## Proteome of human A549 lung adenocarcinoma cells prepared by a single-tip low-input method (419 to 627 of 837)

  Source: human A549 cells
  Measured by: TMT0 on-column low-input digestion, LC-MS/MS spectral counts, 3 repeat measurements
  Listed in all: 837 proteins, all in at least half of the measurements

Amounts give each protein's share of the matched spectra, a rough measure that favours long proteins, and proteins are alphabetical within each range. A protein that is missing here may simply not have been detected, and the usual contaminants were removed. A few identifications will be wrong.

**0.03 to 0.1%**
  ABCE1 ATP-binding cassette sub-family E member 1
  ACAT1 Acetyl-CoA acetyltransferase, mitochondrial
  ACO1 Cytoplasmic aconitate hydratase
  ACOT7 Cytosolic acyl coenzyme A thioester hydrolase
  ACP1 Low molecular weight phosphotyrosine protein phosphatase
  ACTR1B Beta-centractin
  AHNAK2 Protein AHNAK2
  AK1 Adenylate kinase isoenzyme 1
  AK2 Adenylate kinase 2, mitochondrial
  ALDH16A1 Aldehyde dehydrogenase family 16 member A1
  ALDH2 Aldehyde dehydrogenase, mitochondrial
  ALDH7A1 Alpha-aminoadipic semialdehyde dehydrogenase
  ALDOC Fructose-bisphosphate aldolase C
  ALYREF THO complex subunit 4
  ANXA11 Annexin A11
  ANXA3 Annexin A3
  ANXA6 Annexin A6
  ANXA7 Annexin A7
  ARCN1 Coatomer subunit delta
  ARPC3 Actin-related protein 2/3 complex subunit 3
  ARPC4 Actin-related protein 2/3 complex subunit 4
  ASNS Asparagine synthetase [glutamine-hydrolyzing]
  ATP5PD ATP synthase peripheral stalk subunit d, mitochondrial
  ATP5PO ATP synthase peripheral stalk subunit OSCP, mitochondrial
  ATP6V1A V-type proton ATPase catalytic subunit A
  BASP1 Brain acid soluble protein 1
  BCAP31 B-cell receptor-associated protein 31
  BOLA2 BolA-like protein 2
  BTF3 Transcription factor BTF3
  BZW1 eIF5-mimic protein 2
  BZW2 eIF5-mimic protein 1
  C4A Complement C4-A
  CALM3 Calmodulin-3
  CALU Calumenin
  CAND1 Cullin-associated NEDD8-dissociated protein 1
  CAPZB F-actin-capping protein subunit beta
  CARS1 Cysteine--tRNA ligase, cytoplasmic
  CAST Calpastatin
  CD44 CD44 antigen
  CDC37 Hsp90 co-chaperone Cdc37
  CDC42 Cell division control protein 42 homolog
  CES1 Liver carboxylesterase 1
  CFL2 Cofilin-2
  CHCHD3 MICOS complex subunit MIC19
  CHMP4B Charged multivesicular body protein 4b
  CHORDC1 Cysteine and histidine-rich domain-containing protein 1
  CLTA Clathrin light chain A
  CLUH Clustered mitochondria protein homolog
  COPB1 Coatomer subunit beta
  COPB2 Coatomer subunit beta'
  COPZ1 Coatomer subunit zeta-1
  COTL1 Coactosin-like protein
  COX4I1 Cytochrome c oxidase subunit 4 isoform 1, mitochondrial
  CP Ceruloplasmin
  CPNE3 Copine-3
  CRIP1 Cysteine-rich protein 1
  CTNNA1 Catenin alpha-1
  DBI Acyl-CoA-binding protein
  DCTN2 Dynactin subunit 2
  DDB1 DNA damage-binding protein 1
  DDX17 Probable ATP-dependent RNA helicase DDX17
  DDX19B ATP-dependent RNA helicase DDX19B
  DLST Dihydrolipoyllysine-residue succinyltransferase component of 2-oxoglutarate dehydrogenase complex, mitochondrial
  DNM1L Dynamin-1-like protein
  DNM2 Dynamin-2
  DYNC1I2 Cytoplasmic dynein 1 intermediate chain 2
  EEF1A2 Elongation factor 1-alpha 2
  EFTUD2 116 kDa U5 small nuclear ribonucleoprotein component
  EHD2 EH domain-containing protein 2
  EIF1AX Eukaryotic translation initiation factor 1A, X-chromosomal
  EIF3F Eukaryotic translation initiation factor 3 subunit F
  EIF3I Eukaryotic translation initiation factor 3 subunit I
  EIF3K Eukaryotic translation initiation factor 3 subunit K
  EIF3M Eukaryotic translation initiation factor 3 subunit M
  EIF4E Eukaryotic translation initiation factor 4E
  EIF4G2 Eukaryotic translation initiation factor 4 gamma 2
  EIF6 Eukaryotic translation initiation factor 6
  ERP29 Endoplasmic reticulum resident protein 29
  FARSA Phenylalanine--tRNA ligase alpha subunit
  FDPS Farnesyl pyrophosphate synthase
  FLII Protein flightless-1 homolog
  G3BP1 Ras GTPase-activating protein-binding protein 1
  G3BP2 Ras GTPase-activating protein-binding protein 2
  GCLC Glutamate--cysteine ligase catalytic subunit
  GMPS GMP synthase [glutamine-hydrolyzing]
  GNB1 Guanine nucleotide-binding protein G(I)/G(S)/G(T) subunit beta-1
  GOT1 Aspartate aminotransferase, cytoplasmic
  H1-5 Histone H1.5
  H2AX Histone H2AX
  H2AZ2 Histone H2A.V
  H2BC11 Histone H2B type 1-J
  HDGF Hepatoma-derived growth factor
  HMGB3 High mobility group protein B3
  HMGCS1 Hydroxymethylglutaryl-CoA synthase, cytoplasmic
  HNRNPA3 Heterogeneous nuclear ribonucleoprotein A3
  HNRNPF Heterogeneous nuclear ribonucleoprotein F
  HNRNPH3 Heterogeneous nuclear ribonucleoprotein H3
  HNRNPR Heterogeneous nuclear ribonucleoprotein R
  HPGD 15-hydroxyprostaglandin dehydrogenase [NAD(+)]
  IMMT MICOS complex subunit MIC60
  INF2 Inverted formin-2
  IPO4 Importin-4
  IPO5 Importin-5
  JPT1 Jupiter microtubule associated homolog 1
  JUP Junction plakoglobin
  KHSRP Far upstream element-binding protein 2
  LAP3 Cytosol aminopeptidase
  LGALS3 Galectin-3
  LMNB1 Lamin-B1
  LUM Lumican
  MATR3 Matrin-3
  MCM3 DNA replication licensing factor MCM3
  MCM4 DNA replication licensing factor MCM4
  MCTS1 Malignant T-cell-amplified sequence 1
  METAP2 Methionine aminopeptidase 2
  MYL12B Myosin regulatory light chain 12B
  NAP1L4 Nucleosome assembly protein 1-like 4
  NARS1 Asparagine--tRNA ligase, cytoplasmic
  NHERF1 Na(+)/H(+) exchange regulatory cofactor NHE-RF1
  NIBAN2 Protein Niban 2
  NMT1 Glycylpeptide N-tetradecanoyltransferase 1
  NOLC1 Nucleolar and coiled-body phosphoprotein 1
  NONO Non-POU domain-containing octamer-binding protein
  NOP2 28S rRNA (cytosine(4447)-C(5))-methyltransferase
  NUDC Nuclear migration protein nudC
  NUDT5 ADP-sugar pyrophosphatase
  PACSIN2 Protein kinase C and casein kinase substrate in neurons protein 2
  PCBD1 Pterin-4-alpha-carbinolamine dehydratase
  PCNA Proliferating cell nuclear antigen
  PDAP1 28 kDa heat- and acid-stable phosphoprotein
  PDCD5 Programmed cell death protein 5
  PDLIM1 PDZ and LIM domain protein 1
  PDLIM5 PDZ and LIM domain protein 5
  PFDN1 Prefoldin subunit 1
  PHGDH D-3-phosphoglycerate dehydrogenase
  POR NADPH--cytochrome P450 reductase
  PPM1G Protein phosphatase 1G
  PPP2R2A Serine/threonine-protein phosphatase 2A 55 kDa regulatory subunit B alpha isoform
  PRDX2 Peroxiredoxin-2
  PRDX3 Thioredoxin-dependent peroxide reductase, mitochondrial
  PRKCSH Glucosidase 2 subunit beta
  PRMT1 Protein arginine N-methyltransferase 1
  PRMT5 Protein arginine N-methyltransferase 5
  PRPSAP2 Phosphoribosyl pyrophosphate synthase-associated protein 2
  PSMA5 Proteasome subunit alpha type-5
  PSMB2 Proteasome subunit beta type-2
  PSMD14 26S proteasome non-ATPase regulatory subunit 14
  PSMD4 26S proteasome non-ATPase regulatory subunit 4
  PSMD6 26S proteasome non-ATPase regulatory subunit 6
  PSMD7 26S proteasome non-ATPase regulatory subunit 7
  PSMD8 26S proteasome non-ATPase regulatory subunit 8
  PSME1 Proteasome activator complex subunit 1
  PSME2 Proteasome activator complex subunit 2
  PSME3 Proteasome activator complex subunit 3
  RAB10 Ras-related protein Rab-10
  RAB11A Ras-related protein Rab-11A
  RAB5C Ras-related protein Rab-5C
  RAC1 Ras-related C3 botulinum toxin substrate 1
  RNPEP Aminopeptidase B
  RPN1 Dolichyl-diphosphooligosaccharide--protein glycosyltransferase subunit 1
  RPS27 Small ribosomal subunit protein eS27
  RPS27AP5 40S ribosomal protein S27a
  RRBP1 Ribosome-binding protein 1
  RTCB RNA-splicing ligase RtcB homolog
  RTN4 Reticulon-4
  RTRAF RNA transcription, translation and transport factor protein
  S100A10 Protein S100-A10
  S100A13 Protein S100-A13
  S100A16 Protein S100-A16
  SF3B3 Splicing factor 3B subunit 3
  SFN 14-3-3 protein sigma
  SHMT2 Serine hydroxymethyltransferase, mitochondrial
  SLC25A3 Solute carrier family 25 member 3
  SLC25A6 ADP/ATP translocase 3
  SMC2 Structural maintenance of chromosomes protein 2
  SMC4 Structural maintenance of chromosomes protein 4
  SNRNP70 U1 small nuclear ribonucleoprotein 70 kDa
  SNRPB Small nuclear ribonucleoprotein-associated proteins B and B'
  SNRPD3 Small nuclear ribonucleoprotein Sm D3
  SNU13 NHP2-like protein 1
  SRSF1 Serine/arginine-rich splicing factor 1
  SRSF2 Serine/arginine-rich splicing factor 2
  SRSF3 Serine/arginine-rich splicing factor 3
  SRSF6 Serine/arginine-rich splicing factor 6
  SSBP1 Single-stranded DNA-binding protein, mitochondrial
  SUB1 Activated RNA polymerase II transcriptional coactivator p15
  TMOD3 Tropomodulin-3
  TMSB10 Thymosin beta-10
  TNPO1 Transportin-1
  TOP2A DNA topoisomerase 2-alpha
  TP53I3 Quinone oxidoreductase PIG3
  TRIM16 Tripartite motif-containing protein 16
  TRIM25 E3 ubiquitin/ISG15 ligase TRIM25
  TRIM28 Transcription intermediary factor 1-beta
  TUBA1C Tubulin alpha-1C chain
  TUBB3 Tubulin beta-3 chain
  TXNDC5 Thioredoxin domain-containing protein 5
  UBAP2L Ubiquitin-associated protein 2-like
  UBE2L3 Ubiquitin-conjugating enzyme E2 L3
  UBE2M NEDD8-conjugating enzyme Ubc12
  UBE2N Ubiquitin-conjugating enzyme E2 N
  UQCRC2 Cytochrome b-c1 complex subunit 2, mitochondrial
  VARS1 Valine--tRNA ligase
  VPS35 Vacuolar protein sorting-associated protein 35
  YBX1 Y-box-binding protein 1
  YWHAB 14-3-3 protein beta/alpha
  ZYX Zyxin

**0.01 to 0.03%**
  MCM5 DNA replication licensing factor MCM5
  PPID Peptidyl-prolyl cis-trans isomerase D